# EXL3 (Protein EXORDIUM-like 3) in Arabidopsis thaliana [Q9FHM9]

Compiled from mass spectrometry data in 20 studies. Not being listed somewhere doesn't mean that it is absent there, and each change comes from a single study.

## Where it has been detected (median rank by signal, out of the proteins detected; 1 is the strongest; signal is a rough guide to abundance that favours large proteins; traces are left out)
  leaf	#2000 of 4300 (1 study)
  whole plant	#2200 of 4600 (3 studies, 770 to 3000)
  seed	#2800 of 7800 (1 study)
  leaf epidermis	#2400 of 3700 (1 study)
  seedling	#3000 of 4800 (4 studies, 2300 to 4300)
  root	#3100 of 4700 (2 studies, 2800 to 3300)

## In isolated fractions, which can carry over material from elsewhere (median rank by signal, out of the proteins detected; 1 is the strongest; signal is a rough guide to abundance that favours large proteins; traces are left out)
  inflorescence, nuclei-enriched extract	#430 of 3200 (1 study)
  seed, polysomes	#1000 of 6400 (1 study)
  seed, monosomes	#1600 of 6300 (1 study)

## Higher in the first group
  apoplastic cell wall-associated proteins extracted with CaCl2 from rosettes of Arabidopsis thaliana accession Col-0 | cold acclimation vs non-acclimated | 2.3× (n=4)
  seeds of Arabidopsis thaliana accession Cvi-0 | imbibed (48 h) vs after-ripened seeds, monosomal fraction | 1.7× (n=3)

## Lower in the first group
  leaves of 28-day-old Arabidopsis thaliana plants | pNHP1 line vs wild type | 1.9× (n=3)
  leaves of 28-day-old Arabidopsis thaliana plants | pNHP2 line vs wild type | 2.3× (n=3)
  whole seedlings of Arabidopsis thaliana Col-0 grown 3 days in the dark | 24 h white light vs 0 h (etiolated) | 3.7× (n=3)

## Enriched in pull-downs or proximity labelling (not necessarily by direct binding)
  anti-GFP immunoprecipitates from nuclei of inflorescence meristems of Arabidopsis thaliana 35S:AP1-GR ap1 cal plants | FUL-GFP pull-down vs control anti-GFP IP without FUL-GFP | quantified only in IM FUL-GFP IP (n=2)
  immunoprecipitates from total extracts of Arabidopsis thaliana seedlings | RPL18 pull-down vs Col-0 control | quantified only in RPL18 IP (n=2)
  AtGRP7 RNA-bait pull-downs from nuclear protein extract of Arabidopsis thaliana seedlings vs empty-bead pull-downs from nuclear protein extract of Arabidopsis thaliana seedlings | AtGRP7 RNA bait pull-down vs empty beads | 3.4× (n=4)